Title: Rattus norvegicus AC110981.1 glyceraldehyde-3-phosphate dehydrogenase (phosphorylating) [F1M2N4]

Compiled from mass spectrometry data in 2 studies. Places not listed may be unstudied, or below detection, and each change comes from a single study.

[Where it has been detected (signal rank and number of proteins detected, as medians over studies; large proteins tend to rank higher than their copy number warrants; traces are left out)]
skeletal muscle  no. 380 of 3400 (1 study)
kidney  no. 1400 of 5100 (1 study)
PC12 cells  no. 1900 of 3900 (1 study)

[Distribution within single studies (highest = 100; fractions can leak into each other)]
skeletal muscle 100, kidney 20, testis 3

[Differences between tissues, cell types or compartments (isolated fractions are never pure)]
Rattus norvegicus | leg muscle vs kidney | 5.1× higher (n=4)
Rattus norvegicus | testis vs kidney | 5.9× lower (n=4)